**Chlorocebus sabaeus KIAA1217, KIAA1217 [A0A0D9RIZ4]**

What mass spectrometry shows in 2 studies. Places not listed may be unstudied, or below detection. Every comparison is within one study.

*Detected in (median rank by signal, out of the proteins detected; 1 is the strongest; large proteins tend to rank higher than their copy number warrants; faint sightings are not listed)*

* COS-7 cells; no. 2100 of 7900 (1 study)
* Vero E6 cells (Chlorocebus sabaeus with Severe acute respiratory syndrome coronavirus 2); no. 2900 of 6100 (1 study)
* Vero E6 cells; no. 2900 of 6100 (1 study)